Protein content of non-cancerous prostate epithelial cells microdissected from human FFPE tissue (1 to 485 of 6791)

Normal-looking epithelial cells were cut by laser microdissection from a formalin-fixed, paraffin-embedded prostate section from a man whose signet ring cell carcinoma, which started in the bladder, had spread into the prostate. Cells were picked by image-based classification on lectin- and DAPI-stained sections and analysed by label-free data-independent mass spectrometry. These cells served as the non-cancerous reference for the tumour cells in the same tissue.

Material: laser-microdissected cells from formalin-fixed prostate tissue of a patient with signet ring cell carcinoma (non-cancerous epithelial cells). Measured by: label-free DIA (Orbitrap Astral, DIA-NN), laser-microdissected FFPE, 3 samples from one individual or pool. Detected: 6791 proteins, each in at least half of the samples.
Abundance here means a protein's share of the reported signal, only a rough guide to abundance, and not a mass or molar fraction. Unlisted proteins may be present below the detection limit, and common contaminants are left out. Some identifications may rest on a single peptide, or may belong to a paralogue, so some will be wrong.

rank	gene_name	amount (%)	detected_in
1	H2BC12/H2BC5/H2BC4/…	4.8	3/3
2	ACTG1	2.9	3/3
3	H4C1	2.8	3/3
4	H2AC21	2	3/3
5	H3C1/H3-3A/H3C15	1.7	3/3
6	KRT18	1.4	3/3
7	KRT8	0.99	3/3
8	AGR2	0.86	3/3
9	EEF1A1/EEF1A1P5	0.84	3/3
10	H2AC20/H2AC18	0.8	3/3
11	H1-4	0.65	3/3
12	KRT19	0.59	3/3
13	HSPA5	0.56	3/3
14	KLK3	0.54	3/3
15	TGM4	0.52	3/3
16	TUBA4A	0.5	3/3
17	GAPDH	0.46	3/3
18	CKB	0.42	3/3
19	HSP90B1	0.42	3/3
20	PKM	0.41	3/3
21	YWHAE	0.4	3/3
22	UBC	0.38	3/3
23	IDH1	0.37	3/3
24	LMNA	0.36	3/3
25	HNRNPA2B1	0.31	3/3
26	ATP5F1A	0.31	3/3
27	SORD	0.31	3/3
28	SFN	0.31	3/3
29	HSP90AA1	0.3	3/3
30	HSPB1	0.3	3/3
31	HSPA2	0.3	3/3
32	PDIA3	0.3	3/3
33	PRDX1	0.28	3/3
34	TPM3	0.28	3/3
35	PRDX2	0.28	3/3
36	TUBB4B	0.28	3/3
37	SEMG1	0.26	3/3
38	HSP90AB1	0.25	3/3
39	PPIA	0.25	3/3
40	HNRNPC	0.24	3/3
41	TUBB2A	0.23	3/3
42	ANXA5	0.23	3/3
43	AKR1B1	0.22	3/3
44	ATP5F1B	0.22	3/3
45	CFL1	0.22	3/3
46	CALM1/CALM2/CALM3	0.22	3/3
47	H1-0	0.21	3/3
48	PRDX4	0.21	3/3
49	P4HB	0.2	3/3
50	SEMG2	0.2	3/3
51	PPIB	0.19	3/3
52	TAGLN	0.19	3/3
53	PRDX5	0.19	3/3
54	LMAN1	0.19	3/3
55	LMNB2	0.18	3/3
56	FKBP2	0.18	3/3
57	HSD17B4	0.18	3/3
58	RAB1B	0.18	3/3
59	DHRS7	0.18	3/3
60	TUBA1A	0.18	3/3
61	SRSF3	0.17	3/3
62	ALDH2	0.17	3/3
63	ACP3	0.17	3/3
64	HSPA8	0.17	3/3
65	S100A11	0.16	3/3
66	HSPA1A/HSPA1B	0.16	3/3
67	CTSD	0.16	3/3
68	GANAB	0.16	3/3
69	FLNB	0.15	3/3
70	IGHG1	0.15	3/3
71	KRT7	0.15	3/3
72	HSPA9	0.15	3/3
73	PRDX6	0.15	3/3
74	ALDOA	0.15	3/3
75	PHB1	0.15	3/3
76	COL1A1	0.14	3/3
77	ATP1A1	0.14	3/3
78	SLC25A5	0.14	3/3
79	H3-7	0.14	3/3
80	RPSA	0.14	3/3
81	RPS9	0.14	3/3
82	CLTC	0.14	3/3
83	PFN1	0.14	3/3
84	MYH9	0.14	3/3
85	GOT2	0.14	3/3
86	HNRNPU	0.14	3/3
87	ECHS1	0.14	3/3
88	COPA	0.14	3/3
89	RAB3D	0.13	3/3
90	DCXR	0.13	3/3
91	CANX	0.13	3/3
92	GSTM3	0.13	3/3
93	PRDX3	0.13	3/3
94	EEF1G	0.13	3/3
95	TUBB	0.13	3/3
96	AZGP1	0.12	3/3
97	RPL23A	0.12	3/3
98	ENO1	0.12	3/3
99	S100A6	0.12	3/3
100	PGRMC1	0.12	3/3
101	PARK7	0.12	3/3
102	RPL27A	0.12	3/3
103	RPS26	0.12	3/3
104	RPL10A	0.12	3/3
105	TMED9	0.12	3/3
106	ARF5	0.11	3/3
107	SFPQ	0.11	3/3
108	ARF4	0.11	3/3
109	TPI1	0.11	3/3
110	RPL13	0.11	3/3
111	RPS4X	0.11	3/3
112	NPM1	0.11	3/3
113	ANXA2	0.11	3/3
114	GSTM1	0.11	3/3
115	ASS1	0.11	3/3
116	MDH2	0.11	3/3
117	CA2	0.11	3/3
118	SRSF2	0.11	3/3
119	VIM	0.11	3/3
120	COPB2	0.11	3/3
121	COL1A2	0.11	3/3
122	MT-CO2	0.1	3/3
123	RPS6	0.1	3/3
124	NCL	0.1	3/3
125	HINT1	0.1	3/3
126	HADHB	0.1	3/3
127	HNRNPK	0.1	3/3
128	RPS3	0.1	3/3
129	PLEC	0.1	3/3
130	MGAT1	0.1	3/3
131	RTN4	0.1	3/3
132	PEBP1	0.1	3/3
133	EEF2	0.099	3/3
134	PSMA1	0.099	3/3
135	PHGDH	0.099	3/3
136	H2BC20P/H2BC19P	0.098	3/3
137	HSPE1	0.098	3/3
138	ACTN4	0.098	3/3
139	TUFM	0.097	3/3
140	STAT3	0.097	3/3
141	SLC25A3	0.097	3/3
142	AHCY	0.097	3/3
143	SRSF5	0.096	3/3
144	DPP4	0.096	3/3
145	YWHAZ	0.093	3/3
146	CNDP2	0.093	3/3
147	TKT	0.092	3/3
148	PGK1	0.092	3/3
149	RPL6	0.092	3/3
150	DDOST	0.092	3/3
151	HSD17B10	0.091	3/3
152	GSTP1	0.091	3/3
153	LTF	0.09	3/3
154	RAB33B	0.09	3/3
155	RPL15	0.09	3/3
156	ARF3/ARF1	0.089	3/3
157	LGALS3	0.088	3/3
158	EZR	0.088	3/3
159	PHB2	0.087	3/3
160	NME1	0.087	3/3
161	LMAN2	0.087	3/3
162	GPD1L	0.087	3/3
163	DLST	0.086	3/3
164	ANXA6	0.086	3/3
165	GLO1	0.085	3/3
166	CLU	0.085	3/3
167	PAFAH1B1	0.084	3/3
168	MYL6	0.084	3/3
169	RPL8	0.083	3/3
170	FBN1	0.083	3/3
171	RNH1	0.082	3/3
172	PDIA6	0.082	3/3
173	RPLP0	0.081	3/3
174	ATP1B1	0.081	3/3
175	HNRNPD	0.081	3/3
176	PYGB	0.08	3/3
177	ACADVL	0.08	3/3
178	ATP5F1D	0.08	3/3
179	CRYZ	0.08	3/3
180	CTSB	0.079	3/3
181	EIF4A1	0.079	3/3
182	LAMP2	0.078	3/3
183	AK3	0.077	3/3
184	ATP5PO	0.077	3/3
185	HNRNPA1	0.076	3/3
186	TPM4	0.076	3/3
187	HK1	0.075	3/3
188	SRSF7	0.075	3/3
189	XRCC5	0.075	3/3
190	OTUB1	0.074	3/3
191	YWHAB	0.074	3/3
192	COX6C	0.073	3/3
193	MGST2	0.073	3/3
194	TTLL5	0.073	3/3
195	RPL18	0.073	3/3
196	RPLP2	0.073	3/3
197	IDH2	0.072	3/3
198	CTNNA1	0.071	3/3
199	UQCRC1	0.071	3/3
200	CYB5R3	0.071	3/3
201	CKAP4	0.07	3/3
202	DDX17	0.07	3/3
203	PPA1	0.07	3/3
204	RPL22	0.069	3/3
205	LMNB1	0.069	3/3
206	RPL35A	0.069	3/3
207	SET	0.069	3/3
208	DDX39A	0.068	3/3
209	COX5B	0.068	3/3
210	TXN	0.068	3/3
211	ANXA1	0.068	3/3
212	SND1	0.068	3/3
213	CTNNB1	0.067	3/3
214	RPL35	0.067	3/3
215	PDIA4	0.066	3/3
216	ERP44	0.066	3/3
217	CRIP1	0.066	3/3
218	MESD	0.066	3/3
219	RPL31	0.066	3/3
220	RPS13	0.066	3/3
221	CAPN1	0.066	3/3
222	ETFB	0.065	3/3
223	TGM2	0.065	3/3
224	RACK1	0.065	3/3
225	ATP5F1C	0.065	3/3
226	ARPC4	0.065	3/3
227	COX5A	0.065	3/3
228	HNRNPA3	0.065	3/3
229	RPL12	0.065	3/3
230	NONO	0.065	3/3
231	MACROH2A1	0.064	3/3
232	ECH1	0.064	3/3
233	LDHB	0.064	3/3
234	GPI	0.064	3/3
235	PDCD10	0.064	3/3
236	RAC1	0.064	3/3
237	RAB11B	0.064	3/3
238	ACAA2	0.064	3/3
239	RPS16	0.063	3/3
240	POR	0.063	3/3
241	GNAI2	0.063	3/3
242	LDHA	0.063	3/3
243	RPS18	0.063	3/3
244	CBR1	0.063	3/3
245	TAGLN2	0.063	3/3
246	VCP	0.063	3/3
247	AHNAK	0.062	3/3
248	LCP1	0.062	3/3
249	ALDH6A1	0.062	3/3
250	PDXDC1	0.062	3/3
251	AKR1A1	0.062	3/3
252	MDH1	0.062	3/3
253	RPN1	0.062	3/3
254	RRBP1	0.061	3/3
255	HSPD1	0.061	3/3
256	ANXA3	0.061	3/3
257	HNRNPF	0.061	3/3
258	GNB2	0.061	3/3
259	HYOU1	0.06	3/3
260	RPS25	0.06	3/3
261	MIF	0.06	3/3
262	CYB5A	0.06	3/3
263	KATNAL2	0.06	3/3
264	ABHD14B	0.059	3/3
265	PCBP1	0.059	3/3
266	RPS7	0.059	3/3
267	TMED4	0.059	3/3
268	ALDH9A1	0.058	3/3
269	PCYOX1	0.058	3/3
270	ATP5IF1	0.058	3/3
271	ERGIC1	0.058	3/3
272	EPHX1	0.058	3/3
273	ARFGAP2	0.057	3/3
274	EEF1D	0.057	3/3
275	RPS8	0.057	3/3
276	HNRNPR	0.057	3/3
277	RAB6A	0.057	3/3
278	TMED10	0.056	3/3
279	GLUD2	0.056	3/3
280	ALDH1A1	0.056	3/3
281	KRT20	0.056	3/3
282	ORM1	0.056	3/3
283	SPTBN1	0.056	3/3
284	SNRPD3	0.055	3/3
285	RPS15A	0.055	3/3
286	LGALS1	0.055	3/3
287	NHERF1	0.055	3/3
288	RPN2	0.055	3/3
289	MLEC	0.054	3/3
290	VDAC2	0.054	3/3
291	ACTG2	0.054	3/3
292	PA2G4	0.054	3/3
293	BCAP31	0.053	3/3
294	PRKCSH	0.053	3/3
295	GDI2	0.053	3/3
296	CAT	0.053	3/3
297	HADHA	0.053	3/3
298	DECR1	0.053	3/3
299	GNG12	0.053	3/3
300	NIPSNAP2	0.053	3/3
301	RPS3A	0.053	3/3
302	HMGB1	0.052	3/3
303	TCP1	0.052	3/3
304	ALDH4A1	0.052	3/3
305	CALR	0.052	3/3
306	SAR1B	0.052	3/3
307	PC	0.051	3/3
308	COPB1	0.051	3/3
309	ANXA13	0.051	3/3
310	TM9SF4	0.051	3/3
311	PSME1	0.051	3/3
312	RALY	0.051	3/3
313	HNRNPM	0.05	3/3
314	RPL7	0.05	3/3
315	SSBP1	0.05	3/3
316	TRIM28	0.05	3/3
317	COX4I1	0.05	3/3
318	ACAT1	0.05	3/3
319	VPS35	0.049	3/3
320	HADH	0.049	3/3
321	PSMA4	0.049	3/3
322	CS	0.049	3/3
323	SSR1	0.049	3/3
324	ARHGDIA	0.049	3/3
325	KCNK1	0.049	3/3
326	GAA	0.049	3/3
327	PFDN1	0.049	3/3
328	RCN1	0.049	3/3
329	OAT	0.049	3/3
330	NANS	0.049	3/3
331	TF	0.049	3/3
332	PDCD6IP	0.049	3/3
333	APOA1	0.048	3/3
334	NDRG2	0.048	3/3
335	RAB5C	0.048	3/3
336	RPS2	0.048	3/3
337	CNPY2	0.048	3/3
338	PGM3	0.048	3/3
339	GFPT1	0.048	3/3
340	DDT	0.048	3/3
341	CLIC1	0.048	3/3
342	HEXB	0.047	3/3
343	ERP29	0.047	3/3
344	APRT	0.047	3/3
345	HP1BP3	0.046	3/3
346	ACO2	0.046	3/3
347	GSR	0.046	3/3
348	FTH1	0.046	3/3
349	SRSF6	0.046	3/3
350	TSTD1	0.046	3/3
351	RPS11	0.046	3/3
352	CD9	0.046	3/3
353	MYL12B/MYL12A	0.046	3/3
354	STT3A	0.046	3/3
355	FBP1	0.046	3/3
356	SNRNP70	0.045	3/3
357	RAB27A	0.045	3/3
358	ARL6IP5	0.045	3/3
359	PSMB6	0.045	3/3
360	CAPZA1	0.045	3/3
361	GOLM2	0.045	3/3
362	ADH5	0.045	3/3
363	RAD23B	0.045	3/3
364	FUBP1	0.044	3/3
365	UBE2N	0.044	3/3
366	ANXA7	0.044	3/3
367	YWHAG	0.044	3/3
368	TACSTD2	0.044	3/3
369	TWF1	0.044	3/3
370	RPL38	0.044	3/3
371	AK2	0.044	3/3
372	CMPK1	0.044	3/3
373	KHDRBS1	0.043	3/3
374	NDUFS1	0.043	3/3
375	MAL2	0.043	3/3
376	RPL4	0.043	3/3
377	RPL19	0.043	3/3
378	FASN	0.043	3/3
379	ANP32A	0.043	3/3
380	RPS14	0.043	3/3
381	RPL7A	0.043	3/3
382	GMPPB	0.043	3/3
383	WDR1	0.043	3/3
384	PRPS2	0.043	3/3
385	UBA1	0.042	3/3
386	DYNC1H1	0.042	3/3
387	H2AZ1/H2AZ2	0.042	3/3
388	PDCD4	0.042	3/3
389	IQGAP1	0.042	3/3
390	DAD1	0.042	3/3
391	RPL26	0.042	3/3
392	TMSB4X	0.042	3/3
393	SPTAN1	0.042	3/3
394	SRI	0.042	3/3
395	LRRC59	0.042	3/3
396	SLC45A3	0.042	3/3
397	RPL9	0.042	3/3
398	DSTN	0.041	3/3
399	RDH11	0.041	3/3
400	NDRG1	0.041	3/3
401	PSME2	0.041	3/3
402	DSP	0.041	3/3
403	GATD3	0.041	3/3
404	HDGF	0.041	3/3
405	MYL3	0.041	3/3
406	RPS20	0.04	3/3
407	SRSF1	0.04	3/3
408	PFKL	0.04	3/3
409	ASAH1	0.04	3/3
410	PRKDC	0.04	3/3
411	SSR4	0.04	3/3
412	IQGAP2	0.04	3/3
413	EIF4H	0.039	3/3
414	COX7A2	0.039	3/3
415	EIF4A3	0.039	3/3
416	ATP5ME	0.039	3/3
417	CCT3	0.039	3/3
418	TPP1	0.039	3/3
419	RPL29	0.039	3/3
420	SURF4	0.039	3/3
421	RPS19	0.039	3/3
422	SCARB2	0.038	3/3
423	NAMPT	0.038	3/3
424	ITGB6	0.038	3/3
425	NDUFA13	0.038	3/3
426	PTBP3	0.038	3/3
427	SUB1	0.038	3/3
428	RAB2A	0.038	3/3
429	EIF5A	0.038	3/3
430	DNAH8	0.038	2/3
431	IVD	0.038	3/3
432	PSMD11	0.038	3/3
433	RPS21	0.038	3/3
434	CIRBP	0.038	3/3
435	DHX9	0.037	3/3
436	TXNRD1	0.037	3/3
437	ACADM	0.037	3/3
438	CRABP2	0.037	3/3
439	FN1	0.037	3/3
440	SEC22B	0.037	3/3
441	DNM2	0.037	3/3
442	HINT2	0.037	3/3
443	RBMX	0.037	3/3
444	SOD2	0.037	3/3
445	CORO1B	0.037	3/3
446	COL3A1	0.037	3/3
447	RNPEP	0.037	3/3
448	SERPINB6	0.036	3/3
449	PCBP2	0.036	3/3
450	MAGT1	0.036	3/3
451	HNRNPDL	0.036	3/3
452	ARPC3	0.036	3/3
453	BLVRB	0.036	3/3
454	RPS28	0.036	3/3
455	LRPPRC	0.036	3/3
456	CAMK2D	0.036	3/3
457	ILF3	0.036	3/3
458	IGKC	0.036	3/3
459	USO1	0.036	3/3
460	CAPG	0.036	3/3
461	LAMP1	0.036	3/3
462	NSF	0.036	3/3
463	XRCC6	0.036	3/3
464	NDUFC2	0.035	3/3
465	LSS	0.035	3/3
466	EEF1B2	0.035	3/3
467	HBD	0.035	3/3
468	GNAO1	0.035	3/3
469	MAOA	0.035	3/3
470	TXNDC5	0.035	3/3
471	SEPTIN2	0.035	3/3
472	HDLBP	0.035	3/3
473	PRMT1	0.035	3/3
474	ME2	0.035	3/3
475	RALB	0.035	3/3
476	BASP1	0.035	3/3
477	RAB10	0.035	3/3
478	NUCB2	0.035	3/3
479	VCL	0.035	3/3
480	RPL34	0.035	3/3
481	CNN1	0.035	3/3
482	GALM	0.035	3/3
483	RPS10	0.034	3/3
484	PDLIM5	0.034	3/3
485	ELAVL1	0.034	3/3

Alongside histones, actin and the simple-epithelial keratins 8, 18 and 19, the list carries prostate secretory products such as prostate-specific antigen (KLK3) and transglutaminase 4, which marks the cells as prostatic glandular epithelium. Values are shares of the total protein signal, not absolute amounts. The three replicates are repeat microdissections from a single patient.